## DKFZp686I15212 (Ig-like domain-containing protein), Homo sapiens [Q6N030]

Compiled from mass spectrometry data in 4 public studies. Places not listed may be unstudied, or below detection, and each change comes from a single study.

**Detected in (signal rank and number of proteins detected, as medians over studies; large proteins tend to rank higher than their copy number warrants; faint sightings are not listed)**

• mitral valve: rank 62 of 780 (1 study)
• carotid artery: rank 51 of 370 (1 study)
• craniopharyngioma: rank 470 of 5300 (1 study)
• municipal wastewater influent (microbial community with Homo sapiens): rank 5300 of 9000 (1 study)